**Conditioned medium of human MDA-MB-231 breast cancer cells after 7 days of palbociclib versus DMSO [1-423 of 1269]**

Cells in therapy-induced senescence often secrete inflammatory cytokines, chemokines and proteases, a pattern called the senescence-associated secretory phenotype. MDA-MB-231 triple-negative breast cancer cells were treated with 1 µM palbociclib, a CDK4/6 inhibitor that causes G1 arrest, or with DMSO for 7 days. The serum-free medium conditioned during the final 24 hours was then collected for proteomics.

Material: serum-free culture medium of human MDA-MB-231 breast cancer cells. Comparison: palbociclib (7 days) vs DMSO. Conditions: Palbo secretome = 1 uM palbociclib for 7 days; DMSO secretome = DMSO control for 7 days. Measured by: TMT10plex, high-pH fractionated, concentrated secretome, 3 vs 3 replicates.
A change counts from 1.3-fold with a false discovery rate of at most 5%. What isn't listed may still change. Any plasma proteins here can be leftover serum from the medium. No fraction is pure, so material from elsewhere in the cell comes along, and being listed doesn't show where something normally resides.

Of 2965 proteins compared, 650 were higher and 619 lower in “Palbo secretome” than in “DMSO secretome”.

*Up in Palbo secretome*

| gene | accession | factor | q |
| --- | --- | --- | --- |
| CXCL3 | P19876 | 5.3-fold | 6e-06 |
| IL6 | P05231 | 4.7-fold | 4e-05 |
| ATP5IF1 | Q9UII2 | 4.4-fold | 3e-05 |
| SLPI | P03973 | 4.3-fold | 7e-07 |
| CXCL1 | P09341 | 4.2-fold | 2e-06 |
| TFF3 | Q07654 | 4.1-fold | 7e-06 |
| SOD2 | P04179 | 3.7-fold | 4e-06 |
| BCAP31 | P51572 | 3.7-fold | 8e-06 |
| CXCL8 | P10145 | 3.6-fold | 9e-07 |
| CST2 | P09228 | 3.6-fold | 9e-07 |
| HMGN3 | Q15651 | 3.6-fold | 8e-05 |
| KRT8 | P05787 | 3.4-fold | 6e-06 |
| CPA4 | Q9UI42 | 3.3-fold | 4e-06 |
| SERPINB1 | P30740 | 3.2-fold | 2e-06 |
| TGM2 | P21980 | 3.2-fold | 3e-07 |
| CD151 | P48509 | 3.1-fold | 1e-06 |
| ATP12A | P54707 | 3-fold | 8e-06 |
| SERINC1 | Q9NRX5 | 2.9-fold | 2e-06 |
| MMP1 | P03956 | 2.9-fold | 2e-06 |
| TFF2 | Q03403 | 2.9-fold | 6e-06 |
| LIPA | P38571 | 2.8-fold | 7e-06 |
| ICAM1 | P05362 | 2.8-fold | 2e-06 |
| TNFSF15 | O95150 | 2.8-fold | 2e-06 |
| HMOX2 | P30519 | 2.8-fold | 2e-06 |
| TACSTD2 | P09758 | 2.7-fold | 1e-06 |
| KRT18 | P05783 | 2.7-fold | 2e-06 |
| F3 | P13726 | 2.6-fold | 2e-06 |
| CLTB | P09497 | 2.6-fold | 1e-06 |
| MAMDC2 | Q7Z304 | 2.6-fold | 2e-06 |
| PRDX3 | P30048 | 2.6-fold | 4e-06 |
| LGALS3 | P17931 | 2.6-fold | 1e-06 |
| CTSS | P25774 | 2.6-fold | 2e-06 |
| MYL12B | O14950 | 2.6-fold | 5e-05 |
| BASP1 | P80723 | 2.5-fold | 2e-06 |
| CDC37 | Q16543 | 2.5-fold | 2e-05 |
| ITGA3 | P26006 | 2.5-fold | 1e-06 |
| SERINC3 | Q13530 | 2.5-fold | 2e-06 |
| TGFB2 | P61812 | 2.5-fold | 2e-06 |
| RALA | P11233 | 2.5-fold | 3e-05 |
| HLA-DRA | P01903 | 2.5-fold | 5e-06 |
| PRDX5 | P30044 | 2.5-fold | 2e-06 |
| P4HB | P07237 | 2.5-fold | 9e-05 |
| GNG12 | Q9UBI6 | 2.4-fold | 6e-06 |
| PTTG1IP | P53801 | 2.4-fold | 8e-06 |
| SLC16A3 | O15427 | 2.4-fold | 5e-06 |
| HSPA9 | P38646 | 2.4-fold | 4e-05 |
| TSPAN3 | O60637 | 2.3-fold | 4e-06 |
| HMGN2 | P05204 | 2.3-fold | 0.002 |
| ATP1B1 | P05026 | 2.3-fold | 8e-06 |
| DYNLL2 | Q96FJ2 | 2.3-fold | 0.0002 |
| MDH2 | P40926 | 2.3-fold | 1e-05 |
| MYH14 | Q7Z406 | 2.3-fold | 0.0003 |
| CD9 | P21926 | 2.3-fold | 3e-05 |
| CAVIN2 | O95810 | 2.3-fold | 1e-05 |
| REEP5 | Q00765 | 2.3-fold | 3e-05 |
| PRDX6 | P30041 | 2.2-fold | 2e-06 |
| LGALS1 | P09382 | 2.2-fold | 2e-06 |
| CAVIN1 | Q6NZI2 | 2.2-fold | 2e-05 |
| KRT19 | P08727 | 2.2-fold | 1e-05 |
| SERPINB6 | P35237 | 2.2-fold | 5e-06 |
| CTTN | Q14247 | 2.2-fold | 1e-06 |
| FDPS | P14324 | 2.2-fold | 1e-05 |
| RTN4 | Q9NQC3 | 2.2-fold | 1e-05 |
| CAV1 | Q03135 | 2.2-fold | 4e-05 |
| LETM1 | O95202 | 2.2-fold | 1e-05 |
| GORASP2 | Q9H8Y8 | 2.2-fold | 1e-05 |
| HSPA5 | P11021 | 2.2-fold | 2e-05 |
| EPPK1 | P58107 | 2.2-fold | 8e-06 |
| ITGB1 | P05556 | 2.2-fold | 2e-06 |
| KRT7 | P08729 | 2.2-fold | 5e-06 |
| MAP1LC3B | Q9GZQ8 | 2.1-fold | 2e-06 |
| RRBP1 | Q9P2E9 | 2.1-fold | 7e-06 |
| ACLY | P53396 | 2.1-fold | 2e-06 |
| TIMP3 | P35625 | 2.1-fold | 2e-05 |
| DLGAP4 | Q9Y2H0 | 2.1-fold | 3e-05 |
| CSRP1 | P21291 | 2.1-fold | 3e-06 |
| IFIT2 | P09913 | 2.1-fold | 8e-06 |
| FLNB | O75369 | 2.1-fold | 5e-06 |
| PRDX2 | P32119 | 2.1-fold | 5e-06 |
| AAK1 | Q2M2I8 | 2.1-fold | 8e-06 |
| SPINK4 | O60575 | 2.1-fold | 0.0001 |
| SH3BGRL3 | Q9H299 | 2.1-fold | 1e-05 |
| DLST | P36957 | 2.1-fold | 0.0001 |
| ISG15 | P05161 | 2.1-fold | 2e-06 |
| ERP29 | P30040 | 2.1-fold | 7e-05 |
| LOXL4 | Q96JB6 | 2.1-fold | 8e-06 |
| LIPH | Q8WWY8 | 2.1-fold | 7e-06 |
| ANGPTL4 | Q9BY76 | 2.1-fold | 5e-06 |
| SOD1 | P00441 | 2.1-fold | 1e-05 |
| DLD | P09622 | 2.1-fold | 5e-06 |
| ADGRF5 | Q8IZF2 | 2.1-fold | 1e-05 |
| PDIA3 | P30101 | 2-fold | 2e-05 |
| PI3 | P19957 | 2-fold | 6e-05 |
| ATOX1 | O00244 | 2-fold | 1e-05 |
| ANXA6 | P08133 | 2-fold | 0.0001 |
| HMGA2 | P52926 | 2-fold | 5e-05 |
| VIM | P08670 | 2-fold | 1e-05 |
| MATN2 | O00339 | 2-fold | 5e-06 |
| VSTM2L | Q96N03 | 2-fold | 2e-05 |
| MSLN | Q13421 | 2-fold | 3e-06 |
| OPTN | Q96CV9 | 2-fold | 2e-06 |
| TCEAL5 | Q5H9L2 | 2-fold | 0.0005 |
| ARFGAP3 | Q9NP61 | 2-fold | 7e-06 |
| CAPNS1 | P04632 | 2-fold | 0.0004 |
| PTX3 | P26022 | 2-fold | 2e-06 |
| CDA | P32320 | 2-fold | 5e-06 |
| HSPE1 | P61604 | 2-fold | 0.0004 |
| PGLS | O95336 | 2-fold | 5e-06 |
| RFTN1 | Q14699 | 2-fold | 1e-05 |
| S100A11 | P31949 | 2-fold | 9e-06 |
| TXN | P10599 | 2-fold | 1e-05 |
| YKT6 | O15498 | 2-fold | 4e-06 |
| VAMP7 | P51809 | 2-fold | 1e-05 |
| LCN2 | P80188 | 2-fold | 3e-05 |
| TPM3 | P06753 | 2-fold | 8e-05 |
| PLEC | Q15149 | 2-fold | 5e-06 |
| DBI | P07108 | 2-fold | 3e-05 |
| MAP4 | P27816 | 1.9-fold | 5e-06 |
| GLRX | P35754 | 1.9-fold | 6e-06 |
| NCSTN | Q92542 | 1.9-fold | 1e-05 |
| CAP2 | P40123 | 1.9-fold | 8e-06 |
| VAT1 | Q99536 | 1.9-fold | 5e-06 |
| G6PD | P11413 | 1.9-fold | 5e-06 |
| PEBP1 | P30086 | 1.9-fold | 1e-05 |
| RAB11B | Q15907 | 1.9-fold | 6e-06 |
| CSTB | P04080 | 1.9-fold | 8e-06 |
| HSPD1 | P10809 | 1.9-fold | 0.004 |
| IFIT3 | O14879 | 1.9-fold | 8e-06 |
| GABARAPL1 | Q9H0R8 | 1.9-fold | 0.0002 |
| AK3 | Q9UIJ7 | 1.9-fold | 2e-05 |
| SARS2 | Q9NP81 | 1.9-fold | 3e-05 |
| ME1 | P48163 | 1.9-fold | 7e-06 |
| MAP1B | P46821 | 1.9-fold | 7e-06 |
| PLAT | P00750 | 1.9-fold | 2e-05 |
| NUTF2 | P61970 | 1.9-fold | 1e-05 |
| EEF1G | P26641 | 1.9-fold | 3e-05 |
| GAS6 | Q14393 | 1.9-fold | 3e-05 |
| ANXA11 | P50995 | 1.9-fold | 1e-05 |
| CAPG | P40121 | 1.9-fold | 1e-05 |
| INHBA | P08476 | 1.9-fold | 4e-06 |
| GOT2 | P00505 | 1.9-fold | 2e-05 |
| GNB1 | P62873 | 1.9-fold | 7e-06 |
| CORO1B | Q9BR76 | 1.9-fold | 5e-06 |
| HLA-DPA1 | P20036 | 1.9-fold | 9e-05 |
| DENR | O43583 | 1.9-fold | 4e-05 |
| GLTP | Q9NZD2 | 1.9-fold | 1e-05 |
| HSPG2 | P98160 | 1.9-fold | 4e-05 |
| HEBP1 | Q9NRV9 | 1.8-fold | 8e-06 |
| GUK1 | Q16774 | 1.8-fold | 6e-06 |
| VCP | P55072 | 1.8-fold | 1e-05 |
| TPM2 | P07951 | 1.8-fold | 0.0002 |
| SLC2A1 | P11166 | 1.8-fold | 8e-06 |
| RWDD1 | Q9H446 | 1.8-fold | 0.0006 |
| CAST | P20810 | 1.8-fold | 6e-06 |
| GSTO1 | P78417 | 1.8-fold | 1e-05 |
| SUCLG2 | Q96I99 | 1.8-fold | 0.0005 |
| SNX3 | O60493 | 1.8-fold | 3e-05 |
| FAF2 | Q96CS3 | 1.8-fold | 5e-05 |
| RAI14 | Q9P0K7 | 1.8-fold | 1e-05 |
| ARPC4 | P59998 | 1.8-fold | 5e-06 |
| SEC22B | O75396 | 1.8-fold | 4e-05 |
| NRAS | P01111 | 1.8-fold | 4e-05 |
| UFM1 | P61960 | 1.8-fold | 1e-05 |
| TPD52L2 | O43399 | 1.8-fold | 7e-06 |
| COX6B1 | P14854 | 1.8-fold | 9e-06 |
| SHFL | Q9NUL5 | 1.8-fold | 9e-06 |
| NT5C2 | P49902 | 1.8-fold | 1e-05 |
| WARS1 | P23381 | 1.8-fold | 3e-05 |
| CYCS | P99999 | 1.8-fold | 6e-05 |
| GMFB | P60983 | 1.8-fold | 1e-05 |
| RAB2A | P61019 | 1.8-fold | 2e-05 |
| LAMP1 | P11279 | 1.8-fold | 0.0004 |
| CCN3 | P48745 | 1.8-fold | 4e-05 |
| MSN | P26038 | 1.8-fold | 4e-05 |
| TMA7 | Q9Y2S6 | 1.8-fold | 6e-05 |
| FLNC | Q14315 | 1.8-fold | 1e-05 |
| ACOT1 | Q86TX2 | 1.8-fold | 2e-05 |
| ACAA2 | P42765 | 1.8-fold | 6e-05 |
| HLA-DRB1 | P01911 | 1.8-fold | 0.0004 |
| MXRA7 | P84157 | 1.8-fold | 3e-05 |
| CST4 | P01036 | 1.8-fold | 1e-05 |
| MEGF6 | O75095 | 1.8-fold | 0.0009 |
| ASPH | Q12797 | 1.8-fold | 1e-05 |
| ATP2B1 | P20020 | 1.8-fold | 6e-05 |
| CORO1C | Q9ULV4 | 1.8-fold | 7e-05 |
| PPP3CC | P48454 | 1.8-fold | 4e-05 |
| TP53I3 | Q53FA7 | 1.8-fold | 2e-05 |
| MYH9 | P35579 | 1.8-fold | 0.0002 |
| HRAS | P01112 | 1.8-fold | 3e-05 |
| PPA2 | Q9H2U2 | 1.8-fold | 7e-05 |
| CNN2 | Q99439 | 1.8-fold | 3e-05 |
| PEA15 | Q15121 | 1.7-fold | 1e-05 |
| ACTN2 | P35609 | 1.7-fold | 0.0003 |
| CLTA | P09496 | 1.7-fold | 4e-05 |
| CKAP4 | Q07065 | 1.7-fold | 0.0009 |
| STUB1 | Q9UNE7 | 1.7-fold | 9e-06 |
| NPEPL1 | Q8NDH3 | 1.7-fold | 0.0003 |
| HPCAL1 | P37235 | 1.7-fold | 3e-05 |
| IFIT1 | P09914 | 1.7-fold | 3e-05 |
| DBN1 | Q16643 | 1.7-fold | 2e-05 |
| GOLGB1 | Q14789 | 1.7-fold | 2e-05 |
| PPP1R18 | Q6NYC8 | 1.7-fold | 8e-05 |
| LBP | P18428 | 1.7-fold | 3e-05 |
| PGM1 | P36871 | 1.7-fold | 2e-05 |
| STX7 | O15400 | 1.7-fold | 2e-05 |
| PALM2AKAP2 | Q9Y2D5 | 1.7-fold | 3e-05 |
| ABRACL | Q9P1F3 | 1.7-fold | 7e-05 |
| BCAT2 | O15382 | 1.7-fold | 3e-05 |
| AHNAK | Q09666 | 1.7-fold | 2e-05 |
| TPM1 | P09493 | 1.7-fold | 1e-05 |
| EIF2S3 | P41091 | 1.7-fold | 3e-05 |
| PRKAR2A | P13861 | 1.7-fold | 9e-05 |

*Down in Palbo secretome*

| gene | accession | factor | q |
| --- | --- | --- | --- |
| AXL | P30530 | 4.4-fold | 3e-07 |
| ADGRG1 | Q9Y653 | 4.2-fold | 1e-06 |
| TYMS | P04818 | 3.9-fold | 1e-06 |
| DHFR | P00374 | 3.6-fold | 2e-06 |
| DUT | P33316 | 3.5-fold | 3e-07 |
| LRP11 | Q86VZ4 | 3.4-fold | 1e-06 |
| COL6A1 | P12109 | 3.3-fold | 1e-06 |
| EPHA7 | Q15375 | 3.3-fold | 7e-06 |
| GUSB | P08236 | 3.2-fold | 1e-06 |
| VEGFA | P15692 | 3.1-fold | 1e-06 |
| RRM1 | P23921 | 3.1-fold | 1e-06 |
| TK1 | P04183 | 3-fold | 1e-06 |
| UBE2C | O00762 | 2.9-fold | 1e-06 |
| LFNG | Q8NES3 | 2.9-fold | 2e-06 |
| STRN3 | Q13033 | 2.8-fold | 0.005 |
| HMGB2 | P26583 | 2.8-fold | 1e-05 |
| SEMA4C | Q9C0C4 | 2.7-fold | 5e-06 |
| MCMBP | Q9BTE3 | 2.7-fold | 2e-06 |
| CDK1 | P06493 | 2.5-fold | 1e-05 |
| SRGN | P10124 | 2.4-fold | 0.0002 |
| SEMA3A | Q14563 | 2.4-fold | 2e-06 |
| KAZALD1 | Q96I82 | 2.4-fold | 2e-06 |
| GIT1 | Q9Y2X7 | 2.4-fold | 0.0008 |
| ADGRG6 | Q86SQ4 | 2.4-fold | 6e-06 |
| TPX2 | Q9ULW0 | 2.4-fold | 7e-06 |
| CKS1B | P61024 | 2.3-fold | 6e-06 |
| PCDHB16 | Q9NRJ7 | 2.3-fold | 0.0001 |
| TNC | P24821 | 2.3-fold | 2e-06 |
| IGFBPL1 | Q8WX77 | 2.3-fold | 2e-06 |
| LAMC2 | Q13753 | 2.2-fold | 2e-06 |
| NRP2 | O60462 | 2.2-fold | 4e-06 |
| IQGAP3 | Q86VI3 | 2.2-fold | 7e-05 |
| CDH4 | P55283 | 2.2-fold | 2e-06 |
| TINAGL1 | Q9GZM7 | 2.2-fold | 3e-06 |
| PCNA | P12004 | 2.2-fold | 3e-05 |
| CCBE1 | Q6UXH8 | 2.2-fold | 3e-06 |
| COL4A2 | P08572 | 2.2-fold | 2e-06 |
| BCHE | P06276 | 2.2-fold | 5e-06 |
| DNAJB11 | Q9UBS4 | 2.2-fold | 5e-06 |
| CIP2A | Q8TCG1 | 2.2-fold | 0.0008 |
| HPSE | Q9Y251 | 2.2-fold | 2e-06 |
| LAMB1 | P07942 | 2.2-fold | 5e-06 |
| QPCT | Q16769 | 2.1-fold | 1e-05 |
| ACAN | P16112 | 2.1-fold | 9e-06 |
| TGFB1 | P01137 | 2.1-fold | 7e-06 |
| PTN | P21246 | 2.1-fold | 6e-05 |
| IL11 | P20809 | 2.1-fold | 0.0002 |
| CHIA | Q9BZP6 | 2.1-fold | 7e-06 |
| CPN1 | P15169 | 2-fold | 3e-05 |
| ASNS | P08243 | 2-fold | 7e-06 |
| TUBB1 | Q9H4B7 | 2-fold | 2e-05 |
| DHPS | P49366 | 2-fold | 2e-06 |
| NCAPH | Q15003 | 2-fold | 2e-05 |
| FJX1 | Q86VR8 | 2-fold | 7e-06 |
| FAT3 | Q8TDW7 | 2-fold | 1e-05 |
| RPL3 | P39023 | 2-fold | 6e-05 |
| FAP | Q12884 | 2-fold | 0.002 |
| COL7A1 | Q02388 | 2-fold | 1e-05 |
| TMOD2 | Q9NZR1 | 2-fold | 6e-06 |
| COL12A1 | Q99715 | 2-fold | 6e-06 |
| ANP32E | Q9BTT0 | 2-fold | 4e-06 |
| CILP2 | Q8IUL8 | 2-fold | 0.0004 |
| NRG1 | Q02297 | 2-fold | 1e-05 |
| PBK | Q96KB5 | 2-fold | 6e-06 |
| HPF1 | Q9NWY4 | 1.9-fold | 4e-05 |
| KIF11 | P52732 | 1.9-fold | 4e-05 |
| CANT1 | Q8WVQ1 | 1.9-fold | 2e-05 |
| TG | P01266 | 1.9-fold | 2e-05 |
| PRCP | P42785 | 1.9-fold | 4e-05 |
| DNMT1 | P26358 | 1.9-fold | 6e-06 |
| THBS4 | P35443 | 1.9-fold | 7e-05 |
| FABP1 | P07148 | 1.9-fold | 3e-05 |
| ANGPTL3 | Q9Y5C1 | 1.9-fold | 9e-06 |
| PPT2 | Q9UMR5 | 1.9-fold | 7e-06 |
| NOMO2 | Q5JPE7 | 1.9-fold | 9e-06 |
| FST | P19883 | 1.9-fold | 1e-05 |
| CFP | P27918 | 1.9-fold | 6e-05 |
| SMC4 | Q9NTJ3 | 1.9-fold | 8e-06 |
| KIF2C | Q99661 | 1.9-fold | 3e-05 |
| PRG4 | Q92954 | 1.9-fold | 7e-05 |
| NECTIN1 | Q15223 | 1.9-fold | 6e-06 |
| TNFRSF12A | Q9NP84 | 1.9-fold | 9e-06 |
| AGRN | O00468 | 1.9-fold | 2e-05 |
| GSTA1 | P08263 | 1.9-fold | 0.0002 |
| AMY1A | P0DUB6 | 1.9-fold | 2e-05 |
| RRM2 | P31350 | 1.9-fold | 2e-05 |
| PTPRZ1 | P23471 | 1.9-fold | 2e-05 |
| FERMT3 | Q86UX7 | 1.9-fold | 0.0002 |
| SGCE | O43556 | 1.9-fold | 1e-05 |
| NASP | P49321 | 1.9-fold | 6e-05 |
| COL2A1 | P02458 | 1.9-fold | 6e-05 |
| NCAPD2 | Q15021 | 1.9-fold | 4e-05 |
| C4A | P0C0L4 | 1.9-fold | 4e-05 |
| GINS4 | Q9BRT9 | 1.9-fold | 7e-06 |
| POSTN | Q15063 | 1.8-fold | 1e-05 |
| EPHA4 | P54764 | 1.8-fold | 0.0001 |
| F11 | P03951 | 1.8-fold | 4e-05 |
| ADAM19 | Q9H013 | 1.8-fold | 1e-05 |
| F13A1 | P00488 | 1.8-fold | 2e-05 |
| RNASEH2A | O75792 | 1.8-fold | 3e-05 |
| SERPINF1 | P36955 | 1.8-fold | 4e-05 |
| SLC39A10 | Q9ULF5 | 1.8-fold | 6e-06 |
| ASF1A | Q9Y294 | 1.8-fold | 2e-05 |
| GSTA5 | Q7RTV2 | 1.8-fold | 6e-05 |
| PDE5A | O76074 | 1.8-fold | 0.0001 |
| MASP1 | P48740 | 1.8-fold | 7e-05 |
| SHBG | P04278 | 1.8-fold | 4e-05 |
| LAMB3 | Q13751 | 1.8-fold | 8e-06 |
| ENO3 | P13929 | 1.8-fold | 2e-05 |
| HLA-E | P13747 | 1.8-fold | 2e-05 |
| RPL18 | Q07020 | 1.8-fold | 5e-05 |
| ACTL6A | O96019 | 1.8-fold | 7e-05 |
| RPL4 | P36578 | 1.8-fold | 4e-05 |
| SERPINA10 | Q9UK55 | 1.8-fold | 9e-05 |
| EMG1 | Q92979 | 1.8-fold | 8e-05 |
| UBR7 | Q8N806 | 1.8-fold | 3e-05 |
| CDH6 | P55285 | 1.8-fold | 3e-05 |
| RPL13A | P40429 | 1.8-fold | 2e-05 |
| PCSK5 | Q92824 | 1.8-fold | 3e-05 |
| OGN | P20774 | 1.8-fold | 3e-05 |
| AMIGO2 | Q86SJ2 | 1.8-fold | 4e-05 |
| B3GNT3 | Q9Y2A9 | 1.8-fold | 5e-05 |
| BTD | P43251 | 1.8-fold | 7e-05 |
| ADAMTS13 | Q76LX8 | 1.8-fold | 6e-05 |
| FKBP5 | Q13451 | 1.8-fold | 3e-05 |
| ENPP2 | Q13822 | 1.8-fold | 2e-05 |
| PM20D2 | Q8IYS1 | 1.8-fold | 3e-05 |
| PCDH12 | Q9NPG4 | 1.8-fold | 3e-05 |
| PHLDA1 | Q8WV24 | 1.8-fold | 9e-06 |
| FLT4 | P35916 | 1.8-fold | 0.0001 |
| GPRIN1 | Q7Z2K8 | 1.8-fold | 2e-05 |
| LMAN1 | P49257 | 1.8-fold | 1e-05 |
| F9 | P00740 | 1.8-fold | 2e-05 |
| GMFG | O60234 | 1.8-fold | 2e-05 |
| FUCA2 | Q9BTY2 | 1.8-fold | 5e-05 |
| BUB3 | O43684 | 1.8-fold | 3e-05 |
| MSH2 | P43246 | 1.8-fold | 0.0006 |
| CP | P00450 | 1.8-fold | 0.0001 |
| MKI67 | P46013 | 1.8-fold | 3e-05 |
| ANLN | Q9NQW6 | 1.7-fold | 2e-05 |
| CHST14 | Q8NCH0 | 1.7-fold | 0.0003 |
| RB1 | P06400 | 1.7-fold | 1e-05 |
| HTRA1 | Q92743 | 1.7-fold | 3e-05 |
| TGFBI | Q15582 | 1.7-fold | 1e-05 |
| CTSV | O60911 | 1.7-fold | 6e-05 |
| TRIM32 | Q13049 | 1.7-fold | 0.02 |
| RPL18A | Q02543 | 1.7-fold | 3e-05 |
| NR2C2AP | Q86WQ0 | 1.7-fold | 8e-06 |
| TMPO | P42166 | 1.7-fold | 0.0001 |
| ST8SIA4 | Q92187 | 1.7-fold | 3e-05 |
| PPIE | Q9UNP9 | 1.7-fold | 9e-05 |
| ADAMTS15 | Q8TE58 | 1.7-fold | 1e-05 |
| H1-2 | P16403 | 1.7-fold | 3e-05 |
| COL6A2 | P12110 | 1.7-fold | 0.0001 |
| C3P1 | Q6ZMU1 | 1.7-fold | 4e-05 |
| MAPRE2 | Q15555 | 1.7-fold | 3e-05 |
| RPL28 | P46779 | 1.7-fold | 7e-05 |
| MMP2 | P08253 | 1.7-fold | 2e-05 |
| H2AZ2 | Q71UI9 | 1.7-fold | 0.0003 |
| PCDH20 | Q8N6Y1 | 1.7-fold | 2e-05 |
| CEMIP | Q8WUJ3 | 1.7-fold | 6e-05 |
| BHMT | Q93088 | 1.7-fold | 6e-05 |
| LECT2 | O14960 | 1.7-fold | 2e-05 |
| MST1 | P26927 | 1.7-fold | 4e-05 |
| COL11A1 | P12107 | 1.7-fold | 6e-05 |
| B4GALT3 | O60512 | 1.7-fold | 2e-05 |
| RPS8 | P62241 | 1.7-fold | 8e-05 |
| CPNE3 | O75131 | 1.7-fold | 0.0001 |
| SMC3 | Q9UQE7 | 1.7-fold | 9e-06 |
| CCN2 | P29279 | 1.7-fold | 5e-05 |
| LUM | P51884 | 1.7-fold | 5e-05 |
| NRP1 | O14786 | 1.7-fold | 4e-05 |
| FEN1 | P39748 | 1.7-fold | 6e-05 |
| COMP | P49747 | 1.7-fold | 5e-05 |
| EFNB2 | P52799 | 1.7-fold | 2e-05 |
| ANG | P03950 | 1.7-fold | 7e-05 |
| SPARC | P09486 | 1.7-fold | 6e-05 |
| GALNT10 | Q86SR1 | 1.7-fold | 5e-05 |
| CNTN1 | Q12860 | 1.7-fold | 4e-05 |
| DCK | P27707 | 1.7-fold | 6e-05 |
| RPL27A | P46776 | 1.7-fold | 0.0003 |
| THBS1 | P07996 | 1.7-fold | 2e-05 |
| CDH2 | P19022 | 1.7-fold | 3e-05 |
| RPL35 | P42766 | 1.7-fold | 0.0009 |
| NCAM1 | P13591 | 1.7-fold | 4e-05 |
| F10 | P00742 | 1.7-fold | 3e-05 |
| PDGFA | P04085 | 1.7-fold | 2e-05 |
| VWF | P04275 | 1.7-fold | 0.0002 |
| RPL8 | P62917 | 1.7-fold | 9e-05 |
| CLEC3B | P05452 | 1.7-fold | 3e-05 |
| CFI | P05156 | 1.7-fold | 0.0001 |
| ROR1 | Q01973 | 1.7-fold | 4e-05 |
| PLVAP | Q9BX97 | 1.7-fold | 7e-05 |
| ULBP3 | Q9BZM4 | 1.7-fold | 7e-05 |
| TRMT11 | Q7Z4G4 | 1.7-fold | 8e-05 |
| TCAF1 | Q9Y4C2 | 1.7-fold | 3e-05 |
| RBBP7 | Q16576 | 1.7-fold | 3e-05 |
| LSR | Q86X29 | 1.7-fold | 1e-05 |
| HDDC3 | Q8N4P3 | 1.7-fold | 5e-05 |
| HSPA13 | P48723 | 1.7-fold | 8e-05 |
| TNXB | P22105 | 1.7-fold | 2e-05 |
| HGFAC | Q04756 | 1.7-fold | 7e-05 |
| FURIN | P09958 | 1.7-fold | 6e-05 |
| TCEA1 | P23193 | 1.7-fold | 0.0003 |
| IGFALS | P35858 | 1.7-fold | 9e-05 |
| TAF15 | Q92804 | 1.6-fold | 0.0004 |
| COL13A1 | Q5TAT6 | 1.6-fold | 1e-05 |
| RPL15 | P61313 | 1.6-fold | 8e-05 |
| TENM3 | Q9P273 | 1.6-fold | 6e-05 |
| IGFBP5 | P24593 | 1.6-fold | 0.0001 |
| COL4A1 | P02462 | 1.6-fold | 9e-05 |

The chemokines CXCL1, CXCL3 and IL-8 rise together with IL-6, SLPI, SERPINB1 and MMP1, a pattern typical of a senescence-associated secretome. Several decreases are intracellular proliferation proteins such as TYMS, DHFR, TK1, RRM1 and CDK1. Their levels in the medium probably mirror their loss inside arrested cells that release them through turnover, not a change in secretion.